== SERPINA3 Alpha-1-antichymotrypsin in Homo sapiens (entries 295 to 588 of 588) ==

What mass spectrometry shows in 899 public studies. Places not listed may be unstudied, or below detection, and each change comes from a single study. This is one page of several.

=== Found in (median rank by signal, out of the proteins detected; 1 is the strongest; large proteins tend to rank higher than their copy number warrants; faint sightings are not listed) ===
  pheochromocytoma cells: no. 2000 of 3600 (1 study)
  MIA PaCa-2 cells: no. 2600 of 6500 (4 studies, 1900 to 3200)
  motor cortex: no. 1900 of 3000 (1 study)
  mobilized peripheral blood CD34+ cells: no. 3100 of 8300 (1 study)
  A375 cells: no. 2600 of 6100 (11 studies, middle half 1200 to 4000)
  Purkinje cells: no. 2000 of 3400 (1 study)
  iPSC-derived astrocytes: no. 2800 of 6800 (3 studies, 1800 to 4400)
  iPSC-derived podocytes: no. 2100 of 3400 (1 study)
  mammary epithelial and breast cancer cell lines: no. 2300 of 4300 (1 study)
  pancreatic cancer cell lines: no. 2200 of 3500 (1 study)
  bronchial epithelial cells (Homo sapiens with Severe acute respiratory syndrome-related coronavirus): no. 2700 of 5400 (1 study)
  hepatocyte-like cells: no. 2200 of 3300 (1 study)
  microglia: no. 3400 of 7200 (1 study)
  BT-549 cells: no. 3400 of 7000 (1 study)
  MCF7 and T47D cells: no. 3500 of 7400 (1 study)
  HCC1937 cells: no. 2600 of 4100 (1 study)
  bronchial epithelial cells (Homo sapiens with Severe acute respiratory syndrome coronavirus 2): no. 3100 of 5400 (1 study)
  nasal epithelium ALI culture: no. 2900 of 4300 (1 study)
  K029A cells: no. 3500 of 6300 (1 study)
  memory T cells: no. 3300 of 5500 (1 study)
  luminal progenitor cells: no. 3400 of 5800 (1 study)
  A375R cells: no. 3400 of 5600 (1 study)
  iPSC-derived retinal pigment epithelium: no. 4000 of 7600 (1 study)
  induced pluripotent stem cells: no. 4300 of 8800 (2 studies, 3600 to 4900)
  jejunal enterocytes: no. 3700 of 6200 (1 study)
  HCT116 cells: no. 4500 of 9000 (1 study)
  cerebral organoids: no. 3700 of 6100 (1 study)
  SK-MEL-2 cells: no. 3900 of 6600 (1 study)
  AML cells: no. 3800 of 6000 (1 study)
  MDA-MB-231 cells: no. 4000 of 5900 (1 study)
  colon organoids: no. 4500 of 7500 (1 study)
  retinal pigment epithelium: no. 4600 of 7100 (1 study)
  MDA-MB-468 cells: no. 5200 of 8800 (2 studies, 3400 to 7000)
  leukemic stem/progenitor cells: no. 5000 of 7800 (1 study)
  PSN1 cells: no. 5500 of 8900 (1 study)
  BT-20 cells: no. 5400 of 8100 (1 study)
  Huh7 cells (Homo sapiens with Severe acute respiratory syndrome coronavirus 2): no. 5300 of 7600 (1 study)
  embryoid bodies: no. 6200 of 9500 (1 study)

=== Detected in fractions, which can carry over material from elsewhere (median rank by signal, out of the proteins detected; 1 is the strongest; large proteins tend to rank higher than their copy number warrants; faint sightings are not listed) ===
  bronchial epithelial cells, mucus: no. 2 of 4000 (1 study)
  nasal epithelial cells, mucus: no. 2 of 4000 (1 study)
  LN-229 cells, culture medium: no. 2 of 200 (1 study)
  blood, depleted of abundant proteins: no. 7 of 710 (1 study)
  bronchial epithelial cells, apical secretome: no. 6 of 500 (1 study)
  amniotic fluid, depleted of abundant proteins (Homo sapiens with Human cytomegalovirus): no. 10 of 960 (1 study)
  HepG2 cells, culture medium: no. 11 of 1100 (1 study)
  dental calculus, insoluble fraction (microbial community with Homo sapiens): no. 6 of 290 (1 study)
  cerebrospinal fluid, depleted of abundant proteins: no. 10 of 730 (4 studies, 9 to 25)
  blood plasma, depleted of abundant proteins: no. 9 of 450 (43 studies, middle half 5 to 18)
  kidney machine perfusate, depleted of abundant proteins: no. 11 of 600 (1 study)
  ascites, depleted of abundant proteins: no. 11 of 420 (1 study)
  HepaRG cells, culture medium: no. 9 of 260 (1 study)
  primary hepatocytes, culture medium: no. 18 of 870 (1 study)
  blood plasma, depleted of abundant proteins (Homo sapiens with Salmonella enterica): no. 12 of 350 (1 study)
  bronchoalveolar lavage fluid, depleted of abundant proteins: no. 23 of 1200 (2 studies, 12 to 34)
  vitreous humor, depleted of abundant proteins: no. 10 of 210 (1 study)
  MIA PaCa-2 cells, culture medium: no. 36 of 2500 (3 studies, 4 to 140)
  blood serum, depleted of abundant proteins: no. 15 of 410 (20 studies, middle half 12 to 24)
  aqueous humor, depleted of abundant proteins: no. 21 of 530 (1 study)
  MDA-MB-468 cells, culture medium: no. 46 of 2400 (1 study)
  blood serum, extracellular vesicles (Homo sapiens with Mycobacterium tuberculosis): no. 19 of 390 (1 study)
  blood plasma, perchloric acid-soluble fraction: no. 26 of 660 (1 study)
  synovial fluid, depleted of abundant proteins: no. 19 of 350 (1 study)
  articular cartilage explants, culture medium: no. 23 of 460 (1 study)
  iPSC-derived cardiomyocytes, culture medium: no. 45 of 1500 (1 study)
  ascites, soluble fraction: no. 23 of 380 (1 study)
  ascites, extracellular vesicles: no. 52 of 1600 (2 studies, 27 to 77)
  mesenchymal stromal cells, extracellular vesicles: no. 66 of 2200 (1 study)
  platelets, secretome: no. 62 of 1900 (1 study)
  blood serum, extracellular vesicles: no. 35 of 580 (2 studies, 23 to 47)
  cerebrospinal fluid, bead-enriched fraction: no. 45 of 880 (1 study)
  breast milk, milk serum: no. 22 of 200 (1 study)
  cerebrospinal fluid, extracellular vesicles: no. 44 of 680 (2 studies, 6 to 82)
  wastewater, soluble fraction (Homo sapiens with Sus scrofa with Gallus gallus with Bos taurus with Rattus norvegicus with Mus musculus): no. 47 of 620 (1 study)
  amniotic fluid, extracellular vesicles: no. 110 of 3400 (3 studies, 74 to 160)
  blood plasma, extracellular vesicles (Homo sapiens with Leishmania infantum): no. 34 of 300 (1 study)
  lung, soluble fraction: no. 94 of 2300 (1 study)
  musculoskeletal amyloidoma, Congo red-positive regions: no. 36 of 260 (1 study)
  pericardial fluid, depleted of abundant proteins: no. 44 of 380 (1 study)
  osteochondral explant culture medium, culture medium: no. 50 of 450 (1 study)
  cord blood plasma, depleted of abundant proteins: no. 31 of 140 (1 study)
  blood plasma, extracellular vesicles: no. 72 of 740 (15 studies, middle half 58 to 120)
  pancreatic cancer cell lines, culture medium: no. 150 of 2900 (2 studies, 89 to 210)
  keratinocytes, culture medium: no. 100 of 1200 (1 study)
  primary NK cells, extracellular vesicles: no. 130 of 1700 (1 study)
  gastric mucus, mucus: no. 95 of 970 (1 study)
  urine, extracellular vesicles: no. 92 of 800 (9 studies, middle half 55 to 160)
  platelet-rich fibrin bioink secretome, secretome: no. 39 of 130 (1 study)
  MCF-7 cells, extracellular vesicles: no. 160 of 2100 (3 studies, 44 to 600)
  left ventricle, extracellular matrix: no. 51 of 190 (1 study)
  retina, lysis buffer extract: no. 250 of 4400 (1 study)
  PANC-1 cells, culture medium: no. 130 of 1200 (1 study)
  glioblastoma cells, culture medium: no. 180 of 2300 (1 study)
  aorta, anion exchange early peak: no. 130 of 1200 (1 study)
  hemodialysis filter membrane eluate, eluate: no. 130 of 1000 (1 study)
  3D bone model, culture medium: no. 200 of 2300 (1 study)
  wound fluid, peptide fraction (<30 kDa filtrate): no. 120 of 840 (1 study)
  pancreatic ductal adenocarcinoma cells, secretome: no. 250 of 3100 (1 study)
  H2228 cells, culture medium: no. 160 of 1300 (1 study)
  aorta, whole extract: no. 160 of 1200 (1 study)
  aorta, anion exchange late peak: no. 150 of 1200 (1 study)
  placenta, culture medium: no. 110 of 490 (1 study)
  carotid atherosclerotic plaque, extracellular vesicles: no. 160 of 980 (2 studies, 150 to 170)
  retina, RIPA buffer extract: no. 340 of 4600 (1 study)
  aorta, heparin cation exchange peak: no. 230 of 1900 (1 study)
  aortic valve, core matrisome extract: no. 150 of 740 (1 study)
  colorectal cancer organoids, culture medium: no. 340 of 3700 (1 study)
  aortic valve, extracellular vesicles: no. 170 of 900 (1 study)
  HBEC3-KT cells, culture medium: no. 130 of 460 (1 study)
  cerebral cortex, sarkosyl-insoluble fraction: no. 270 of 1800 (1 study)
  MDA-MB-231 cells, extracellular vesicles: no. 260 of 1600 (2 studies, 170 to 340)
  HUVEC, extracellular matrix deposit: no. 270 of 1700 (1 study)
  circulating angiogenic cells, culture medium: no. 220 of 1100 (1 study)
  SW480 cells, culture medium: no. 480 of 5100 (1 study)
  lung cancer cell lines, culture medium: no. 440 of 4100 (1 study)
  breast adipose tissue, extracellular vesicles: no. 340 of 2300 (1 study)
  H1975 cells, culture medium: no. 190 of 640 (1 study)
  kidney tubulointerstitium, cellular fraction: no. 330 of 2000 (1 study)
  omentum, extracellular matrix: no. 200 of 730 (1 study)
  amniotic mesenchymal stem cells, culture medium: no. 240 of 970 (1 study)
  kidney tubulointerstitium, extracellular matrix-enriched fraction: no. 340 of 1500 (1 study)
  stomach, ultrafiltrate below 10 kDa: no. 390 of 1700 (1 study)
  angular gyrus, sarkosyl-insoluble fraction: no. 610 of 4000 (1 study)
  substantia nigra, neuromelanin granules: no. 410 of 1800 (1 study)
  cingulate gyrus, sarkosyl-insoluble fraction: no. 330 of 1100 (1 study)
  hippocampus, lysis buffer extract: no. 660 of 4300 (1 study)
  liver, low-speed pellet: no. 610 of 3600 (1 study)
  Brodmann area 39 cortex, sarkosyl-insoluble fraction: no. 360 of 1200 (1 study)
  liver, microsomes: no. 630 of 3800 (1 study)
  COLO 205 cells, culture medium: no. 520 of 2200 (1 study)
  lung, insoluble fraction: no. 410 of 1400 (1 study)
  HBEC34-KT cells, culture medium: no. 830 of 5000 (1 study)
  spinal cord, synaptoneurosomes: no. 890 of 5500 (1 study)
  HPDE cells, culture medium: no. 550 of 2000 (1 study)
  engineered vascular tissue, ECM-enriched extract (guanidine): no. 1100 of 7800 (1 study)
  hippocampus, RIPA buffer extract: no. 870 of 4200 (1 study)
  appendix, lysosome-enriched fraction: no. 640 of 2100 (1 study)
  pancreatic cancer cell lines, cell surface: no. 1000 of 3600 (1 study)
  cerebral cortex, synaptoneurosomes: no. 1300 of 5400 (1 study)
  glioblastoma cells, mitochondria-associated membranes: no. 1600 of 7500 (1 study)

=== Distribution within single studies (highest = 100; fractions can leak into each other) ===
  skin cancer cell lines 100, breast cancer cell lines 53, urinary tract cancer cells 39, soft tissue cancer cell lines 34, down to large intestine cancer cell lines 21
  HCC70 cells 100, HCC1569 cells 40, HCC1937 cells 23, HCC1954 cells 17, down to SK-BR-3 cells 12
  SUM149PT cells 100, HCC38 cells 51, MCF7 cells 48, HCC1143 cells 28, down to T47D cells 14
  HCC1937 cells 100, SUM185PE cells 53, MDA-MB-468 cells 53, HCC1599 cells 44, down to MDA-MB-453 cells 20
  hepatocytes 100, Kupffer cells 97
  A375 cells 100, SH-4 cells 47, G-361 cells 3, SK-MEL-3 cells 1, down to RPMI-7951 cells 1
  white adipose tissue 100, stromal vascular fraction 36, adipocytes 8
  MCF7 cells 100, SK-MEL-2 cells 43
  MIA PaCa-2 cells 100, SW1990 cells 28
  HepG2 cells 100, U2OS cells 1, HEK293 cells 1, RKO cells 1, down to K562 cells 1
  NCI-H1975 cells culture medium 100, NCI-H1437 cells culture medium 70, NCI-H23 cells culture medium 31
  gastric tumor tissue 100, gastric tumor stroma 73, gastric tumor tissue immune cells 31
  fractions of aorta: whole extract 100, anion exchange late peak 60, heparin cation exchange peak 46

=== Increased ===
  A922500 (DGAT1 inhibitor, 72 h) vs untreated — human A375 melanoma cells — 2.4× (n=3)
  influenza A virus infection (18 h) vs mock — human A549 cells — 5× (n=3)
  TGF-β1 (2 ng/ml, days 7-13) vs untreated, both at day 13 — primary human alveolar type 2 epithelial cells cultured in decellularized human lung slices (newly synthesized proteins) — 20× (n=4)
  dexamethasone vs no dexamethasone, both with cytokines — culture medium of human articular cartilage explants — 11× (n=3, technical repeats)
  dexamethasone vs no dexamethasone, both with cytokines and injury — culture medium of human articular cartilage explants — 8.3× (n=3, technical repeats)
  Crohn's disease affected area vs control — ascending colon biopsies from pediatric patients — 2.9× (n=32)
  chronic granulomatous disease vs healthy — purified blood neutrophil granulocytes from humans — 1.5× (n=5)
  23 h after inhaled allergen challenge vs baseline — blood plasma of adults with allergic asthma — 2.4× (n=30)
  COVID-19 pneumonia vs healthy donors — Top14 abundant-protein-depleted blood plasma from adult humans — 2.7× (n=10)
  bacterial infection vs viral infection — blood plasma of children, depleted of 12 abundant proteins — 1.7× (n=38)
  MIS-C acute stage vs febrile viral infection — blood plasma of children — 2.7× (n=16)
  severe vs mild COVID-19 — extracellular vesicles isolated from human blood plasma — 2.2× (n=8)
  gastric carcinoma after surgery vs healthy controls — low molecular weight protein fraction of human serum — 2.5× (n=13)
  after surgery vs before surgery in gastric carcinoma patients — low molecular weight protein fraction of human serum — 1.8× (n=13)
  delivery vs third trimester of pregnancy — serum from mothers in a mother-infant cohort — 1.5× (n=22)
  first postoperative day vs before surgery — serum of patients undergoing elective major surgery — 2.3× (n=20)
  activated TB vs controls — serum extracellular vesicles from healthy adult volunteers in a TB risk study — 1.7× (n=16)
  tuberculosis at diagnosis vs controls — extracellular vesicles isolated from human serum — 1.7× (n=16)
  tuberculosis at diagnosis vs the same cases at baseline — extracellular vesicles isolated from human serum — 1.6× (n=16)
  ARDS vs healthy controls — serum from human adults — 3.4× (n=5)
  ventilator-associated pneumonia vs healthy controls — serum from human adults — 3.4× (n=4)
  subarachnoid hemorrhage vs control — cerebrospinal fluid from human patients — 1.5× (n=4)
  colorectal cancer vs adenoma — colorectal carcinoma tissue vs colorectal adenoma tissue — 1.6× (n=30)
  STM METTL3 inhibitor vs DMSO — secreted proteins in conditioned medium of cultured human cells — 1.6× (n=4)
  normal human serum vs heat-inactivated human serum — purified Chlamydia trachomatis L2 elementary bodies after incubation with human serum — 1.9× (n=3)
  toxic epidermal necrolysis vs healthy skin — pan-cytokeratin-positive keratinocytes laser-microdissected from FFPE skin biopsies of people — 3.3× (n=5)
  EGFR L858R vs GFP, both with wild-type p53 — serum-free conditioned medium of human HBEC3-KT bronchial epithelial cells — 1.6× (n=3)
  EGFR L858R with dominant-negative p53 C-terminal fragment vs GFP with wild-type p53 — serum-free conditioned medium of human HBEC3-KT bronchial epithelial cells — 1.7× (n=3)
  interleukin-6 vs DMSO vehicle — human HepG2 hepatoma cells — 2.9× (n=3)
  LPS and flagellin (3 h) vs untreated — preterm infant-derived intestinal epithelial organoid monolayers — 1.8× (n=30)
  Crohn's disease vs healthy control — intestinal biopsies (ileum or colon) from newly diagnosed, treatment-naive patients and healthy controls — 3.4× (n=67)
  day 17 of differentiation vs day 0 iPSCs — human Ff-I01 iPSCs differentiated into hepatocyte-like cells in 2D culture — 17× (n=2)
  day 21 of differentiation vs day 0 iPSCs — human Ff-I01 iPSCs differentiated into hepatocyte-like cells in 2D culture — 76× (n=3)
  pitavastatin (24 h) vs DMSO, in BRAF-inhibitor resistant cells — human K029A melanoma cells — 6× (n=3)
  chronic BRAF-inhibitor resistant vs parental, both DMSO-treated — human K029A melanoma cells — 3.1× (n=3)
  pitavastatin (24 h) vs DMSO, in LacZ-expressing cells — chronically BRAF-inhibitor adapted human K029A melanoma cells — 1.9× (n=3)
  hepatocellular carcinoma tumor vs adjacent non-tumor tissue — liver tissue from patients with hepatocellular carcinoma — 1.5× (n=124)
  severe alcohol-related hepatitis vs healthy liver — RIPA-insoluble protein fraction of human liver tissue — 5.5× (n=11)
  severe alcohol-related hepatitis vs alcohol-related cirrhosis — RIPA-insoluble protein fraction of human liver tissue — 2.3× (n=11)
  fibrotic honeycomb airways vs non-fibrotic control airways — airway cells laser-microdissected from human lung tissue sections — 2.9× (n=6)
  co-culture with neural progenitor cells vs spheroids alone — human MCF-7 breast cancer cells FACS-sorted from 3D spheroids — 7.6× (n=4)
  cisplatin-resistant vs cisplatin-sensitive — human MDA-MB-231 triple-negative breast cancer cells — quantified only in cisplatin resistant (n=3)
  acinar cell carcinoma vs normal — formalin-fixed paraffin-embedded pancreas tissue from people — 1.8× (n=9)
  pancreatoblastoma vs normal — formalin-fixed paraffin-embedded pancreas tissue from people — 3.8× (n=9)
  pancreatic ductal adenocarcinoma vs normal — formalin-fixed paraffin-embedded pancreas tissue from people — 3.1× (n=9)
  JNJ-64619178 plus indisulam (96 h) vs DMSO — human PSN1 pancreatic cancer cells — 1.5× (n=8)
  7 days after wounding vs 1 day after wounding — full-thickness skin biopsies from leg wounds of healthy older adults — 1.4× (n=14)
  CDS2 knockout vs control sgRNA — human SK-MEL-2 melanoma cells — 6.2× (n=4)
  periprosthetic joint infection vs non-infectious arthroplasty failure — sonicate fluid from arthroplasty components removed at revision surgery from people — 2.6× (n=24)
  primary ciliary dyskinesia vs cystic fibrosis on elexacaftor/tezacaftor/ivacaftor therapy — sputum of adults and adolescents — 1.8× (n=29)
  late-onset Alzheimer's disease vs age-matched cognitively unimpaired older controls — post-mortem middle temporal lobe grey matter from human donors — 1.5× (n=31)
  CKD stage 3 vs healthy controls — urine of adult people — 5.8× (n=6)
  CKD stage 5 vs healthy controls — urine of adult people — 6.2× (n=6)
  Crohn's disease vs healthy controls — urine of human adults — 1.6× (n=50)
  reconditioning with whole blood vs decellularized — tissue-engineered human veins — 4.5× (n=15)

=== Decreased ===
  auranofin vs untreated control — human A375 melanoma cells — 9.7× (n=3)
  BRAF inhibitor-resistant vs sensitive A375 cells — human A375 melanoma cells — quantified only in Sensitive (n=3)
  vemurafenib (24 h) vs untreated — human A375 melanoma cells — 1.6× (n=3)
  riboflavin-deficient vs 1 µM riboflavin medium, 96 h — human A375 melanoma cells — 1.6× (n=5)
  riboflavin-deficient vs 1 µM riboflavin medium, 144 h — human A375 melanoma cells — 3.9× (n=5)
  CR-1-31-B (10 nM, 36 h) vs DMSO — human A375 melanoma cells — 8.1× (n=4)
  CR-1-31-B (10 nM, 36 h) vs DMSO — BRAF-inhibitor-resistant human A375R melanoma cells selected with PLX4032 — quantified only in A375R DMSO (n=4)
  BRAF-inhibitor-resistant A375R vs parental A375, both DMSO-treated — BRAF-inhibitor-resistant human A375R melanoma cells selected with PLX4032 vs human A375 melanoma cells — 4.1× (n=4)
  adrenocortical tumour vs normal adrenal tissue — adrenal gland tissue from children — 1.7× (n=32)
  MIS-C fully recovered vs MIS-C acute stage — blood plasma of children — 3.6× (n=8)
  1 month after liposomal amphotericin B treatment vs active disease before treatment — plasma-derived extracellular vesicles from patients with visceral leishmaniasis — 2.7× (n=3, technical repeats)
  3 months after liposomal amphotericin B treatment vs active disease before treatment — plasma-derived extracellular vesicles from patients with visceral leishmaniasis — 3.4× (n=3, technical repeats)
  7 days storage vs immediate processing, citrate tube — large extracellular vesicles isolated from blood plasma of healthy adults — 8× (n=3)
  third trimester vs first trimester, unassisted conception — blood plasma of women with a live birth after infertility — 3× (n=4)
  third vs first blood sample during COVID-19 hospitalization — serum of adults hospitalized with severe COVID-19 — 1.5× (n=23)
  4 months after COVID-19 vs acute phase — serum from human adults depleted of abundant proteins — 2.7× (n=16)
  CHIR99021 vs untreated — concentrated conditioned medium of human bone marrow-derived multipotent stromal cells cultured in serum-free medium — 2.2× (n=4)
  CHIR99021 plus IFN-gamma vs untreated — concentrated conditioned medium of human bone marrow-derived multipotent stromal cells cultured in serum-free medium — 2.5× (n=4)
  triple-negative breast tumor vs matched adjacent non-tumor tissue — surgically resected breast tissue from patients with triple-negative breast cancer — 3.1× (n=9)
  3D culture vs 2D culture — human C3A hepatocellular carcinoma cells — 2.3× (n=3)
  SARS-CoV-2 infection (24 h) vs mock — human Calu-3 cells — 2.4× (n=3)
  alpha variant SARS-CoV-2 (7 days) vs not infected — human Calu-3 lung adenocarcinoma cells — 1.4× (n=3)
  primary colorectal cancer tumour vs normal colon tissue — formalin-fixed paraffin-embedded tissue from colorectal cancer patients — 1.6× (n=16)
  primary colorectal carcinoma vs normal adjacent mucosa — colon tissue of patients with metastatic colorectal cancer — 2.4× (n=4)
  colorectal cancer tumor vs adjacent normal tissue — colon tissue from colorectal cancer patients — 1.9× (n=45)
  colorectal adenocarcinoma vs matched benign colonic mucosa — colorectal adenocarcinoma tissue of colorectal cancer patients vs colonic mucosa of colorectal cancer patients — 1.8× (n=15)
  embryoid body differentiation vs undifferentiated stem cells — embryoid bodies differentiated from human H9 embryonic stem cells vs human H9 embryonic stem cells — 1.4× (n=3)
  embryoid body differentiation vs undifferentiated stem cells — embryoid bodies differentiated from human HS980 embryonic stem cells vs human HS980 embryonic stem cells — 2.3× (n=3)
  gefitinib-resistant HCC827/GR vs parental HCC827 — human HCC827 lung adenocarcinoma cells — quantified only in HCC827 parental (n=3)
  Barth syndrome vs non-failing donors — left ventricular heart tissue of humans — 2.6× (n=13)
  1 µM tebufenpyrad (24 h) vs DMSO solvent control — culture medium of differentiated human HepaRG cells — 1.6× (n=3)
  5 µM tebufenpyrad (24 h) vs DMSO solvent control — culture medium of differentiated human HepaRG cells — 4.9× (n=3)
  10 µM tebufenpyrad (24 h) vs DMSO solvent control — culture medium of differentiated human HepaRG cells — 16× (n=3)
  10 µM tebufenpyrad vs DMSO solvent control, 4 h — culture medium of differentiated human HepaRG cells — 3.1× (n=3); this study has 2 more such comparisons
  HNF4A DNA-binding domain deletion vs wild type, at day 16 — immature hepatocytes (day 16 of differentiation) derived from human embryonic stem cells — quantified only in Day 16 WT (n=4)
  acetaminophen plus interleukin-6 vs interleukin-6 alone — human HepG2 hepatoma cells — 2.3× (n=3)
  diclofenac plus interleukin-6 vs interleukin-6 alone — human HepG2 hepatoma cells — 1.8× (n=3)
  5 uM alpha-amanitin (24 h) vs DMSO control — secretome (conditioned medium) of human Huh-7 cells — 3.1× (n=2)
  10 mM FAC vs untreated — human Huh7 hepatoma cells — 1.7× (n=4)
  1 mM FAC with copper vs untreated — human Huh7 hepatoma cells — 2.1× (n=4)
  10 mM FAC with copper vs untreated — human Huh7 hepatoma cells — 2.5× (n=4)
  Ngn2-induced neurons (18 days) vs hiPSCs — human hiPSC-derived Ngn2-induced neurons vs human hiPSCs — 18× (n=2)
  aneurysm tissue without thrombus vs control aorta — infrarenal abdominal aorta tissue from human adults — 2.8× (n=5)
  pitavastatin plus GGPP vs pitavastatin alone, in BRAF-inhibitor resistant cells — human K029A melanoma cells — 6.8× (n=3)
  transformed M1B26 cells vs MCF10A cells — FACS-sorted green-labelled human M1B26 cells (transformed MCF10A derivative) vs FACS-sorted red-labelled human MCF10A breast epithelial cells — 6.6× (n=5)
  M1 macrophages vs monocytes — monocyte-derived myeloid cells from healthy human blood donors vs monocytes from healthy human blood donors — 14× (n=3)
  M2 macrophages vs monocytes — monocyte-derived myeloid cells from healthy human blood donors vs monocytes from healthy human blood donors — 14× (n=3)
  MMP15 siRNA vs control siRNA — conditioned medium of human MIA PaCa-2 cells — 1.7× (n=3)
  CAF-induced MDSC vs immature dendritic cells — monocyte-derived myeloid cells from healthy human blood donors — quantified only in Immature DC (n=3)
  12 h after enzymatic dissociation vs undissociated monolayer — human induced pluripotent stem cell-derived retinal pigment epithelium monolayers — 1.4× (n=3)
  48 h after enzymatic dissociation vs undissociated monolayer — human induced pluripotent stem cell-derived retinal pigment epithelium monolayers — 2.1× (n=3)
  HFrEF without right ventricular dysfunction vs non-failing donor hearts — right ventricular myocardium of human hearts — 1.9× (n=10)
  HFrEF with right ventricular dysfunction vs non-failing donor hearts — right ventricular myocardium of human hearts — 1.9× (n=10)
  rosiglitazone vs DMSO (8 days) — in vitro differentiated human SGBS adipocytes — 2.4× (n=3)
  10 µM TBBPA vs DMSO (8 days) — in vitro differentiated human SGBS adipocytes — 1.6× (n=4)
  10 µM TBBPS vs DMSO (8 days) — in vitro differentiated human SGBS adipocytes — 2.8× (n=4)
  10 µM TCBPA vs DMSO (8 days) — in vitro differentiated human SGBS adipocytes — 3.4× (n=4)
  10 µM TCBPS vs DMSO (8 days) — in vitro differentiated human SGBS adipocytes — 3.3× (n=4)
  psoriatic lesional skin vs healthy skin — skin biopsies of human volunteers and psoriasis patients — 1.6× (n=5)
  2 days after wounding vs 1 day after wounding — full-thickness skin biopsies from leg wounds of healthy older adults — 1.4× (n=14)
  elexacaftor/tezacaftor/ivacaftor therapy (3 months) vs before therapy, in cystic fibrosis — sputum of adults and adolescents — 1.8× (n=33)
  ELX/TEZ/IVA treatment vs baseline before treatment — sputum of people with cystic fibrosis — 2× (n=23)
  July vs December sampling — 0.2 µm-filtered soluble fraction of 24-h composite wastewater from the inlets of 10 wastewater treatment plants in Catalonia — 4× (n=10)

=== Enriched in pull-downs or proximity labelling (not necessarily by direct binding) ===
  AHA-labeled newly synthesized protein enrichment vs methionine-only negative control, both untreated — newly synthesized proteins enriched by click chemistry from culture medium of human A375 melanoma cells — 3.5× (n=4)
  OxPAPC liposome pull-down vs PAPC liposome pull-down, CHAPS eluate — streptavidin-bead pull-downs from pooled human blood plasma — 2.9× (n=3)
  OxPAPC liposome pull-down vs PAPC liposome pull-down, SDS eluate — streptavidin-bead pull-downs from pooled human blood plasma — 3× (n=3)
  guanidine-extracted ECM-enriched fraction vs tissue lysis buffer soluble fraction — engineered vascular tissues (fibrin-based 3D hydrogels) from primary human aortic smooth muscle cells, deglycosylated — 7.3× (n=7)
  GFP-NRBP1 pull-down vs wild-type cells (no GFP), both treated with 0.5 M sorbitol for 30 min — anti-GFP pull-downs from human HEK293 cells — 2.7× (n=5, technical repeats)

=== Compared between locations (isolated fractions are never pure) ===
  late vs early endosomes, infected without amphotericin B — Homo sapiens A549 cells — 3.6× higher (n=3)
  anion exchange late peak vs early peak — guanidine-HCl extracts of thoracic aortic aneurysm tissue from patients — 1.8× lower (n=3)
  heparin cation exchange peak vs protein extract — guanidine-HCl extracts of thoracic aortic aneurysm tissue from patients — 2.2× lower (n=4)
  EV-rich SEC fraction vs bulk protein SEC fraction — Homo sapiens ascites — 8.6× lower (n=12)
  extracellular vesicles vs neat plasma — Homo sapiens blood plasma — 2.4× lower (n=2, technical repeats)
  density fraction 4 (endo-lysosomal-enriched EVs) vs fraction 1 (plasma membrane-enriched EVs) — extracellular vesicles isolated by density gradient from postmortem brain tissue of individuals with Alzheimer's disease — 1.8× lower (n=8)
  milk fat globule membrane fraction vs intact milk fat globules — washed milk fat globules from human breast milk — 4.4× lower (n=12)
  immune-enriched vs tumor-enriched cellular neighborhood — archival FFPE triple-negative breast cancer tissue, laser-microdissected cellular neighborhoods — 3.9× higher (n=4)
  extracellular vesicles vs input CSF — Homo sapiens cerebrospinal fluid — 4.7× lower (n=2, technical repeats)
  cerebrospinal fluid vs blood plasma, medulloblastoma patients — Homo sapiens extracellular vesicles — 3.1× higher (n=3)
  HepG2 cells vs PH5CH hepatocytes — Homo sapiens — 6.5× higher (n=3)
  liver sinusoidal endothelial cells vs hepatocytes — Homo sapiens — quantified only in Hepatocytes (n=3)
  islets vs exocrine tissue, non-pregnant — Homo sapiens — 3.5× lower (n=6)
  stroma vs tumor epithelium — Homo sapiens — 5× higher (n=15)
  PC3 vs 22RV1 cells, both vehicle controls in full medium — Homo sapiens — 7.5× lower (n=2)
  red blood cells vs dermal interstitial fluid — Homo sapiens — 160× lower (n=5)
  skull vs pelvis — Homo sapiens — 2.2× higher (n=15)
  subacromial bursa vs supraspinatus tendon — Homo sapiens — 2.5× lower (n=7)
  whole adipose tissue vs stromal vascular fraction — Homo sapiens — 2.8× higher (n=7)